Title: Osbpl7, Oxysterol-binding protein, Mus musculus

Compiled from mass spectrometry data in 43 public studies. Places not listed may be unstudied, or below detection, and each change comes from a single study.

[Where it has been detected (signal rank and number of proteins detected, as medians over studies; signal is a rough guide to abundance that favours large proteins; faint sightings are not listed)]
• primary neurons  rank 1900 of 9200 (1 study)
• small intestine epithelium  rank 2300 of 4900 (1 study)
• IMG microglial cells  rank 3000 of 8100 (1 study)
• hepatoma cells  rank 3100 of 8600 (1 study)
• bone marrow neutrophils  rank 2200 of 4200 (1 study)
• mast cells  rank 2900 of 6600 (1 study)
• lung neutrophils  rank 2400 of 4200 (1 study)
• intestinal epithelial cells  rank 3200 of 7300 (1 study)
• B cells  rank 3100 of 6800 (2 studies)
• glomeruli  rank 3700 of 9700 (1 study)
• spleen B cells  rank 3400 of 5900 (2 studies, 3300 to 3500)
• proximal colon  rank 3600 of 5900 (1 study)
• Th2 cells  rank 3900 of 7200 (2 studies, 3300 to 4600)
• brain  rank 4000 of 7100 (4 studies, 2600 to 5000)
• marginal zone B cells  rank 3400 of 4900 (1 study)
• splenic marginal zone B cells  rank 3400 of 4900 (1 study)
• large intestine  rank 4100 of 7300 (1 study)
• cortical neurons  rank 4600 of 8600 (1 study)
• CD8+ T cells  rank 4000 of 6500 (1 study)
• hippocampus  rank 4300 of 7300 (3 studies, 3900 to 5400)
• lymph node T cells  rank 4300 of 7000 (1 study)
• blood myeloid cells  rank 4000 of 6000 (1 study)
• CD4+ T cells  rank 4400 of 7200 (4 studies, 3800 to 4700)
• ileum  rank 4100 of 6100 (1 study)
• distal colon  rank 4100 of 6000 (1 study)
• bone marrow inflammatory monocytes  rank 4500 of 6700 (1 study)
• cultured microglia  rank 4700 of 7000 (1 study)
• blood progenitor cells  rank 5100 of 8300 (1 study)
• thalamus  rank 5300 of 8800 (1 study)
• BV-2 cells  rank 5500 of 8100 (1 study)
• cerebral cortex  rank 5800 of 8600 (1 study)
• kidney  rank 7300 of 11000 (1 study)

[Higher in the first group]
• day 4 neutrophils vs day 0 progenitors, control cells — neutrophils differentiated from mouse Hoxb8 cells for 4 days vs mouse Hoxb8 cell-derived progenitors, before differentiation — 2.6× (n=3)
• 32 °C vs 37 °C, both in 350 mOsm/l medium — quiescent primary lung fibroblasts from mice, grown to confluence in culture — 1.3× (n=2)
• LPS vs untreated, in ROSA control knockout cells — RAW264.7-Dox-Cas9 mouse macrophage cells with Cas9 induced by doxycycline — 1.5× (n=3)

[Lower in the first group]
• activated vs naive — primary B cells from mouse lymph nodes — 2.3× (n=3)
• anti-CD40 (40 h) vs naive — B cells purified from lymph nodes of adult C57BL/6 mice — 1.5× (n=3)
• anti-CD40 + IL-4 (40 h) vs naive — B cells purified from lymph nodes of adult C57BL/6 mice — 1.6× (n=3)
• anti-IgM (40 h) vs naive — B cells purified from lymph nodes of adult C57BL/6 mice — 2.9× (n=3)
• anti-IgM + anti-CD40 (40 h) vs naive — B cells purified from lymph nodes of adult C57BL/6 mice — 3.6× (n=3); this study has 2 more such comparisons
• CD3/CD28 stimulation for 48 h vs not stimulated, Foxk1 knockout — CD8+ T cells from wild-type mice — 1.5× (n=4)

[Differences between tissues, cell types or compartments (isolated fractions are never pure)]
• kidney vs brain — Mus musculus — 2.4× lower (n=2)
• liver vs brain — Mus musculus — 2.7× lower (n=2)

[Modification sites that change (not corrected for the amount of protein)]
• S222 phosphorylation (F8VQM4): JAK2 V617F vs wild-type JAK2, both untreated — mouse Ba/F3 pro-B cells expressing JAK2 — 2.2× lower (n=4)
• S222 phosphorylation (F8VQM4): Ybx1 shRNA knockdown vs non-targeting shRNA — mouse Ba/F3 pro-B cells expressing JAK2 V617F — 1.6× lower (n=4)
• S393 phosphorylation (A2A716): quizartinib (24 h) vs untreated — mouse Ba/F3 cells expressing FLT3-ITD with the insertion in the tyrosine kinase domain — 2× higher (n=4)
• S761 phosphorylation (F8VQM4): pilocarpine-induced status epilepticus vs mock treatment, both 4 h after, diazepam given to both — hippocampus of adult male C57BL/6N mice — 1.4× higher (n=4)